**Potassium channel tetramerization domain containing 9 (KCTD9) in Chlorocebus sabaeus [A0A0D9RU67]**

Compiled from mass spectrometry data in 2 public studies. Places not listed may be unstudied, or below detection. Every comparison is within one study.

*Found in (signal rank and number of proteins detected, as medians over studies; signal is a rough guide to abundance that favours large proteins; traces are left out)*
  Vero E6 cells  rank 2400 of 4000 (1 study)
  Vero E6 cells (Chlorocebus sabaeus with Severe acute respiratory syndrome coronavirus 2)  rank 2600 of 4300 (1 study)
  COS-7 cells  rank 4900 of 7900 (1 study)